Akkermansia muciniphila Amuc_0504 (DUF5069 domain-containing protein)

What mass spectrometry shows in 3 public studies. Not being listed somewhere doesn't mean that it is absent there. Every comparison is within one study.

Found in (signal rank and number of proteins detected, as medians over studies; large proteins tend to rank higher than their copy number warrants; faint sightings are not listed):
cultured cells [#830 of 1500 (1 study)]

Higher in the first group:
feces of gnotobiotic mice colonized with Bacteroides caecimuris; added Akkermansia muciniphila vs Bacteroides caecimuris alone, in control mice: quantified only in wild type, +Akkermansia (n=6)

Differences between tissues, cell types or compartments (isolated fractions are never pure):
secreted fractions of Akkermansia muciniphila culture medium; extracellular vesicles vs EV-free supernatant: quantified only in EV-free supernatant (n=3)